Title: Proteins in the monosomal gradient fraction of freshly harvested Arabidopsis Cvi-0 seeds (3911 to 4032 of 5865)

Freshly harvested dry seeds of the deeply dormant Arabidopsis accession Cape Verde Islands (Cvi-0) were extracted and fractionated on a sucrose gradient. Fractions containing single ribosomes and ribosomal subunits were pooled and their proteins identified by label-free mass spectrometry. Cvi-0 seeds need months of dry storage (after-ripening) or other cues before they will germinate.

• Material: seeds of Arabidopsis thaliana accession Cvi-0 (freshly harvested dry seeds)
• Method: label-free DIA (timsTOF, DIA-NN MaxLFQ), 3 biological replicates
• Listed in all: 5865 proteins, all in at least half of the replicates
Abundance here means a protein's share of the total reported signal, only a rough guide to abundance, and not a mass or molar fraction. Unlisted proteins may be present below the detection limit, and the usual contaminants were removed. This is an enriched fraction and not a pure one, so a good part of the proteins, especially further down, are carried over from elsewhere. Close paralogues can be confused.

{"rank": 3911, "symbol": "TIC62", "protein_name": "Protein TIC 62, chloroplastic", "share (ppm)": 9.4, "detected_in": "2/3"}
{"rank": 3912, "symbol": "CLPS3", "protein_name": "Protein CLP1 homolog", "share (ppm)": 9.4, "detected_in": "2/3"}
{"rank": 3913, "symbol": "MJG14.18", "protein_name": "Protein prenylyltransferase superfamily protein", "share (ppm)": 9.3, "detected_in": "2/3"}
{"rank": 3914, "symbol": "FOX1/FOX3", "protein_name": "Berberine bridge enzyme-like 3", "share (ppm)": 9.3, "detected_in": "2/3"}
{"rank": 3915, "symbol": "At1g48230", "protein_name": "Probable sugar phosphate/phosphate translocator At1g48230", "share (ppm)": 9.3, "detected_in": "2/3"}
{"rank": 3916, "symbol": "GSTU9", "protein_name": "Glutathione S-transferase U9", "share (ppm)": 9.3, "detected_in": "2/3"}
{"rank": 3917, "symbol": "RH10", "protein_name": "DEAD-box ATP-dependent RNA helicase 10", "share (ppm)": 9.3, "detected_in": "3/3"}
{"rank": 3918, "symbol": "EMS1", "protein_name": "Leucine-rich repeat receptor protein kinase EMS1", "share (ppm)": 9.3, "detected_in": "2/3"}
{"rank": 3919, "symbol": "ENODL19", "protein_name": "Early nodulin-like protein 19", "share (ppm)": 9.3, "detected_in": "2/3"}
{"rank": 3920, "symbol": "MED14", "protein_name": "Mediator of RNA polymerase II transcription subunit 14", "share (ppm)": 9.3, "detected_in": "3/3"}
{"rank": 3921, "symbol": "HGPT", "protein_name": "Hypoxanthine phosphoribosyltransferase", "share (ppm)": 9.3, "detected_in": "3/3"}
{"rank": 3922, "symbol": "MSJ1.22", "protein_name": "fructose-bisphosphatase", "share (ppm)": 9.3, "detected_in": "2/3"}
{"rank": 3923, "symbol": "CPL2", "protein_name": "RNA polymerase II C-terminal domain phosphatase-like 2", "share (ppm)": 9.3, "detected_in": "2/3"}
{"rank": 3924, "symbol": "BAG7", "protein_name": "BAG family molecular chaperone regulator 7", "share (ppm)": 9.3, "detected_in": "2/3"}
{"rank": 3925, "symbol": "HSP70-16", "protein_name": "Heat shock 70 kDa protein 16", "share (ppm)": 9.3, "detected_in": "3/3"}
{"rank": 3926, "symbol": "At3g25290", "protein_name": "Cytochrome b561 and DOMON domain-containing protein At3g25290", "share (ppm)": 9.3, "detected_in": "2/3"}
{"rank": 3927, "symbol": "PEX11D", "protein_name": "Peroxisomal membrane protein 11D", "share (ppm)": 9.3, "detected_in": "3/3"}
{"rank": 3928, "symbol": "EIF4E1", "protein_name": "Eukaryotic translation initiation factor 4E-1", "share (ppm)": 9.3, "detected_in": "3/3"}
{"rank": 3929, "symbol": "ATNPC1", "protein_name": "Patched family protein", "share (ppm)": 9.3, "detected_in": "2/3"}
{"rank": 3930, "symbol": "At1g72880", "protein_name": "At1g72880", "share (ppm)": 9.3, "detected_in": "3/3"}
{"rank": 3931, "symbol": "At1g22660", "protein_name": "Polynucleotide adenylyltransferase family protein", "share (ppm)": 9.3, "detected_in": "3/3"}
{"rank": 3932, "symbol": "MDF20.5", "protein_name": "Isopentenyl-diphosphate delta-isomerase", "share (ppm)": 9.3, "detected_in": "2/3"}
{"rank": 3933, "symbol": "HISN6A/HISN6B", "protein_name": "Histidinol-phosphate aminotransferase 1, chloroplastic", "share (ppm)": 9.3, "detected_in": "2/3"}
{"rank": 3934, "symbol": "F24M12.40", "protein_name": "soluble epoxide hydrolase", "share (ppm)": 9.3, "detected_in": "2/3"}
{"rank": 3935, "symbol": "EMB2768", "protein_name": "Tyrosine--tRNA ligase, chloroplastic/mitochondrial", "share (ppm)": 9.3, "detected_in": "2/3"}
{"rank": 3936, "symbol": "SYD", "protein_name": "Chromatin structure-remodeling complex protein SYD", "share (ppm)": 9.2, "detected_in": "2/3"}
{"rank": 3937, "symbol": "SR34A", "protein_name": "Serine/arginine-rich splicing factor SR34A", "share (ppm)": 9.2, "detected_in": "2/3"}
{"rank": 3938, "symbol": "At3g57570", "protein_name": "ARM repeat superfamily protein", "share (ppm)": 9.2, "detected_in": "3/3"}
{"rank": 3939, "symbol": "FTSH4", "protein_name": "ATP-dependent zinc metalloprotease FTSH 4, mitochondrial", "share (ppm)": 9.2, "detected_in": "2/3"}
{"rank": 3940, "symbol": "P4H7", "protein_name": "Probable prolyl 4-hydroxylase 7", "share (ppm)": 9.2, "detected_in": "2/3"}
{"rank": 3941, "symbol": "SRP9", "protein_name": "Signal recognition particle 9 kDa protein", "share (ppm)": 9.2, "detected_in": "2/3"}
{"rank": 3942, "symbol": "At5g01710", "protein_name": "Methyltransferase", "share (ppm)": 9.2, "detected_in": "2/3"}
{"rank": 3943, "symbol": "CHR17/CHR11", "protein_name": "ISWI chromatin-remodeling complex ATPase CHR17", "share (ppm)": 9.2, "detected_in": "2/3"}
{"rank": 3944, "symbol": "SECA1", "protein_name": "Protein translocase subunit SECA1, chloroplastic", "share (ppm)": 9.2, "detected_in": "2/3"}
{"rank": 3945, "symbol": "RABA2C", "protein_name": "Ras-related protein RABA2c", "share (ppm)": 9.2, "detected_in": "2/3"}
{"rank": 3946, "symbol": "ASG2", "protein_name": "Protein ALTERED SEED GERMINATION 2", "share (ppm)": 9.2, "detected_in": "2/3"}
{"rank": 3947, "symbol": "rps2", "protein_name": "Small ribosomal subunit protein uS2c", "share (ppm)": 9.2, "detected_in": "2/3"}
{"rank": 3948, "symbol": "MCA1", "protein_name": "Protein MID1-COMPLEMENTING ACTIVITY 1", "share (ppm)": 9.2, "detected_in": "2/3"}
{"rank": 3949, "symbol": "At1g36980", "protein_name": "Transmembrane 50A-like protein", "share (ppm)": 9.1, "detected_in": "2/3"}
{"rank": 3950, "symbol": "UGT76E11", "protein_name": "UDP-glycosyltransferase 76E11", "share (ppm)": 9.1, "detected_in": "2/3"}
{"rank": 3951, "symbol": "FRO2", "protein_name": "Ferric reduction oxidase 2", "share (ppm)": 9.1, "detected_in": "3/3"}
{"rank": 3952, "symbol": "ND5", "protein_name": "NADH-ubiquinone oxidoreductase chain 5", "share (ppm)": 9.1, "detected_in": "2/3"}
{"rank": 3953, "symbol": "TOL5", "protein_name": "TOM1-like protein 5", "share (ppm)": 9.1, "detected_in": "3/3"}
{"rank": 3954, "symbol": "NUDT25", "protein_name": "Nudix hydrolase 25", "share (ppm)": 9.1, "detected_in": "2/3"}
{"rank": 3955, "symbol": "RPL2-N", "protein_name": "Large ribosomal subunit protein uL2mz, N-terminal part", "share (ppm)": 9.1, "detected_in": "2/3"}
{"rank": 3956, "symbol": "At3g59480", "protein_name": "Probable fructokinase-4", "share (ppm)": 9.1, "detected_in": "3/3"}
{"rank": 3957, "symbol": "ABC1K3", "protein_name": "Protein ACTIVITY OF BC1 COMPLEX KINASE 3, chloroplastic", "share (ppm)": 9.1, "detected_in": "2/3"}
{"rank": 3958, "symbol": "CYP71", "protein_name": "Peptidyl-prolyl cis-trans isomerase CYP71", "share (ppm)": 9.1, "detected_in": "3/3"}
{"rank": 3959, "symbol": "At1g77060", "protein_name": "Carboxyvinyl-carboxyphosphonate phosphorylmutase, chloroplastic", "share (ppm)": 9.1, "detected_in": "2/3"}
{"rank": 3960, "symbol": "KU80", "protein_name": "ATP-dependent DNA helicase 2 subunit KU80", "share (ppm)": 9.1, "detected_in": "2/3"}
{"rank": 3961, "symbol": "VAD1", "protein_name": "Protein VASCULAR ASSOCIATED DEATH 1, chloroplastic", "share (ppm)": 9, "detected_in": "2/3"}
{"rank": 3962, "symbol": "At5g09450", "protein_name": "Pentatricopeptide repeat-containing protein At5g09450, mitochondrial", "share (ppm)": 9, "detected_in": "3/3"}
{"rank": 3963, "symbol": "CAT9", "protein_name": "Cationic amino acid transporter 9, chloroplastic", "share (ppm)": 9, "detected_in": "2/3"}
{"rank": 3964, "symbol": "MDN1", "protein_name": "Midasin", "share (ppm)": 9, "detected_in": "2/3"}
{"rank": 3965, "symbol": "IMK3", "protein_name": "Probable leucine-rich repeat receptor-like protein kinase IMK3", "share (ppm)": 9, "detected_in": "2/3"}
{"rank": 3966, "symbol": "At2g25620", "protein_name": "Probable protein phosphatase 2C 22", "share (ppm)": 9, "detected_in": "2/3"}
{"rank": 3967, "symbol": "MTERF12", "protein_name": "Mitochondrial transcription termination factor family protein", "share (ppm)": 9, "detected_in": "3/3"}
{"rank": 3968, "symbol": "MUB3.19", "protein_name": "Ribosomal protein L18e/L15 superfamily protein", "share (ppm)": 9, "detected_in": "2/3"}
{"rank": 3969, "symbol": "At5g15980", "protein_name": "Small ribosomal subunit protein mS81 (rPPR8)", "share (ppm)": 9, "detected_in": "2/3"}
{"rank": 3970, "symbol": "P4H1", "protein_name": "Prolyl 4-hydroxylase 1", "share (ppm)": 9, "detected_in": "2/3"}
{"rank": 3971, "symbol": "ARPC2A", "protein_name": "Actin-related protein 2/3 complex subunit 2A", "share (ppm)": 9, "detected_in": "2/3"}
{"rank": 3972, "symbol": "MED18", "protein_name": "Mediator of RNA polymerase II transcription subunit 18", "share (ppm)": 9, "detected_in": "2/3"}
{"rank": 3973, "symbol": "SGPP", "protein_name": "Haloacid dehalogenase-like hydrolase domain-containing protein Sgpp", "share (ppm)": 9, "detected_in": "2/3"}
{"rank": 3974, "symbol": "SUVR2", "protein_name": "Probable inactive histone-lysine N-methyltransferase SUVR2", "share (ppm)": 9, "detected_in": "3/3"}
{"rank": 3975, "symbol": "ALIS3", "protein_name": "ALA-interacting subunit 3", "share (ppm)": 9, "detected_in": "2/3"}
{"rank": 3976, "symbol": "SKS2", "protein_name": "Monocopper oxidase-like protein SKS2", "share (ppm)": 9, "detected_in": "2/3"}
{"rank": 3977, "symbol": "At2g40313", "protein_name": "Autophagy-like protein", "share (ppm)": 8.9, "detected_in": "2/3"}
{"rank": 3978, "symbol": "GT14", "protein_name": "Probable xyloglucan galactosyltransferase GT14", "share (ppm)": 8.9, "detected_in": "2/3"}
{"rank": 3979, "symbol": "LPCAT2", "protein_name": "Lysophospholipid acyltransferase 2", "share (ppm)": 8.9, "detected_in": "2/3"}
{"rank": 3980, "symbol": "CPFTSY", "protein_name": "Cell division protein FtsY homolog, chloroplastic", "share (ppm)": 8.9, "detected_in": "2/3"}
{"rank": 3981, "symbol": "NOP2A", "protein_name": "25S rRNA (cytosine-C(5))-methyltransferase NOP2A", "share (ppm)": 8.9, "detected_in": "3/3"}
{"rank": 3982, "symbol": "IMPA6", "protein_name": "Importin subunit alpha-6", "share (ppm)": 8.9, "detected_in": "3/3"}
{"rank": 3983, "symbol": "At3g13800", "protein_name": "At3g13800", "share (ppm)": 8.9, "detected_in": "2/3"}
{"rank": 3984, "symbol": "At3g51130", "protein_name": "PHAF1 protein At3g51130", "share (ppm)": 8.9, "detected_in": "3/3"}
{"rank": 3985, "symbol": "RH8", "protein_name": "DEAD-box ATP-dependent RNA helicase 8", "share (ppm)": 8.9, "detected_in": "3/3"}
{"rank": 3986, "symbol": "At3g45190", "protein_name": "SIT4 phosphatase-associated family protein", "share (ppm)": 8.9, "detected_in": "3/3"}
{"rank": 3987, "symbol": "GAPCP1", "protein_name": "Glyceraldehyde-3-phosphate dehydrogenase GAPCP1, chloroplastic", "share (ppm)": 8.8, "detected_in": "2/3"}
{"rank": 3988, "symbol": "FKGP", "protein_name": "Bifunctional fucokinase/GDP-fucose pyrophosphorylase", "share (ppm)": 8.8, "detected_in": "2/3"}
{"rank": 3989, "symbol": "HP30-2", "protein_name": "Chloroplastic import inner membrane translocase subunit HP30-2", "share (ppm)": 8.8, "detected_in": "3/3"}
{"rank": 3990, "symbol": "LRX4", "protein_name": "Leucine-rich repeat extensin-like protein 4", "share (ppm)": 8.8, "detected_in": "2/3"}
{"rank": 3991, "symbol": "At1g42480", "protein_name": "TLR4 regulator/MIR-interacting MSAP protein", "share (ppm)": 8.8, "detected_in": "3/3"}
{"rank": 3992, "symbol": "FTSZ2-2", "protein_name": "Cell division protein FtsZ homolog 2-2, chloroplastic", "share (ppm)": 8.8, "detected_in": "2/3"}
{"rank": 3993, "symbol": "PSL4", "protein_name": "Glucosidase 2 subunit beta", "share (ppm)": 8.8, "detected_in": "2/3"}
{"rank": 3994, "symbol": "NRPA1", "protein_name": "DNA-directed RNA polymerase I subunit 1", "share (ppm)": 8.8, "detected_in": "2/3"}
{"rank": 3995, "symbol": "ROQH", "protein_name": "NAD(P)-binding Rossmann-fold superfamily protein", "share (ppm)": 8.8, "detected_in": "3/3"}
{"rank": 3996, "symbol": "At3g51140", "protein_name": "DnaJ (DUF3353)", "share (ppm)": 8.8, "detected_in": "3/3"}
{"rank": 3997, "symbol": "RH53", "protein_name": "DEAD-box ATP-dependent RNA helicase 53, mitochondrial", "share (ppm)": 8.8, "detected_in": "2/3"}
{"rank": 3998, "symbol": "RECA", "protein_name": "DNA repair protein recA homolog 1, chloroplastic", "share (ppm)": 8.8, "detected_in": "2/3"}
{"rank": 3999, "symbol": "GALT6", "protein_name": "Hydroxyproline O-galactosyltransferase GALT6", "share (ppm)": 8.8, "detected_in": "2/3"}
{"rank": 4000, "symbol": "RH41", "protein_name": "DEAD-box ATP-dependent RNA helicase 41", "share (ppm)": 8.8, "detected_in": "2/3"}
{"rank": 4001, "symbol": "At3g53650", "protein_name": "Histone H2B.8", "share (ppm)": 8.8, "detected_in": "2/3"}
{"rank": 4002, "symbol": "At4g37560", "protein_name": "Acetamidase/Formamidase family protein", "share (ppm)": 8.8, "detected_in": "2/3"}
{"rank": 4003, "symbol": "PRA1F3", "protein_name": "PRA1 family protein F3", "share (ppm)": 8.8, "detected_in": "2/3"}
{"rank": 4004, "symbol": "At5g42100", "protein_name": "Glucan endo-1,3-beta-glucosidase 10", "share (ppm)": 8.8, "detected_in": "2/3"}
{"rank": 4005, "symbol": "PTI13", "protein_name": "PTI1-like tyrosine-protein kinase 3", "share (ppm)": 8.8, "detected_in": "2/3"}
{"rank": 4006, "symbol": "AT1G67850.1", "protein_name": "AT1G67850 protein", "share (ppm)": 8.7, "detected_in": "2/3"}
{"rank": 4007, "symbol": "PPA5/PPA1", "protein_name": "Soluble inorganic pyrophosphatase 5", "share (ppm)": 8.7, "detected_in": "2/3"}
{"rank": 4008, "symbol": "SYP52", "protein_name": "Syntaxin-52", "share (ppm)": 8.7, "detected_in": "3/3"}
{"rank": 4009, "symbol": "TFCE", "protein_name": "Tubulin-folding cofactor E", "share (ppm)": 8.7, "detected_in": "3/3"}
{"rank": 4010, "symbol": "MGP4", "protein_name": "UDP-D-xylose:L-fucose alpha-1,3-D-xylosyltransferase MGP4", "share (ppm)": 8.7, "detected_in": "2/3"}
{"rank": 4011, "symbol": "EIN2", "protein_name": "Ethylene-insensitive protein 2", "share (ppm)": 8.7, "detected_in": "2/3"}
{"rank": 4012, "symbol": "LPPG", "protein_name": "Lipid phosphate phosphatase gamma", "share (ppm)": 8.7, "detected_in": "3/3"}
{"rank": 4013, "symbol": "ABCG15/ABCG12", "protein_name": "ABC transporter G family member 15", "share (ppm)": 8.7, "detected_in": "2/3"}
{"rank": 4014, "symbol": "At4g32960", "protein_name": "BRISC and BRCA1-A complex member 1", "share (ppm)": 8.7, "detected_in": "2/3"}
{"rank": 4015, "symbol": "MAH20.14", "protein_name": "Calcium-binding EF hand family protein", "share (ppm)": 8.7, "detected_in": "2/3"}
{"rank": 4016, "symbol": "At2g28430", "protein_name": "At2g28430/T1B3.5", "share (ppm)": 8.7, "detected_in": "2/3"}
{"rank": 4017, "symbol": "SCY1", "protein_name": "Preprotein translocase subunit SCY1, chloroplastic", "share (ppm)": 8.7, "detected_in": "2/3"}
{"rank": 4018, "symbol": "RH37", "protein_name": "DEAD-box ATP-dependent RNA helicase 37", "share (ppm)": 8.7, "detected_in": "3/3"}
{"rank": 4019, "symbol": "UBP18", "protein_name": "Ubiquitin carboxyl-terminal hydrolase 18", "share (ppm)": 8.7, "detected_in": "2/3"}
{"rank": 4020, "symbol": "PI4KA1", "protein_name": "Phosphatidylinositol 4-kinase alpha 1", "share (ppm)": 8.7, "detected_in": "3/3"}
{"rank": 4021, "symbol": "At2g28450", "protein_name": "Zinc finger CCCH domain-containing protein 24", "share (ppm)": 8.7, "detected_in": "2/3"}
{"rank": 4022, "symbol": "IRX9H", "protein_name": "Probable beta-1,4-xylosyltransferase IRX9H", "share (ppm)": 8.7, "detected_in": "2/3"}
{"rank": 4023, "symbol": "LPA3", "protein_name": "Protein LPA3", "share (ppm)": 8.7, "detected_in": "2/3"}
{"rank": 4024, "symbol": "VPS15", "protein_name": "Serine/threonine-protein kinase VPS15", "share (ppm)": 8.7, "detected_in": "2/3"}
{"rank": 4025, "symbol": "At1g68070", "protein_name": "RING-type E3 ubiquitin transferase", "share (ppm)": 8.7, "detected_in": "2/3"}
{"rank": 4026, "symbol": "SAE1A", "protein_name": "SUMO-activating enzyme subunit 1A", "share (ppm)": 8.6, "detected_in": "3/3"}
{"rank": 4027, "symbol": "KIWI", "protein_name": "RNA polymerase II transcriptional coactivator KIWI", "share (ppm)": 8.6, "detected_in": "3/3"}
{"rank": 4028, "symbol": "ZCW7", "protein_name": "ZCW7", "share (ppm)": 8.6, "detected_in": "3/3"}
{"rank": 4029, "symbol": "At3g16230", "protein_name": "Eukaryotic LigT", "share (ppm)": 8.6, "detected_in": "2/3"}
{"rank": 4030, "symbol": "At1g64890", "protein_name": "Probable folate-biopterin transporter 7", "share (ppm)": 8.6, "detected_in": "3/3"}
{"rank": 4031, "symbol": "ELC", "protein_name": "Protein ELC", "share (ppm)": 8.6, "detected_in": "2/3"}
{"rank": 4032, "symbol": "At5g16890", "protein_name": "Exostosin family protein", "share (ppm)": 8.6, "detected_in": "2/3"}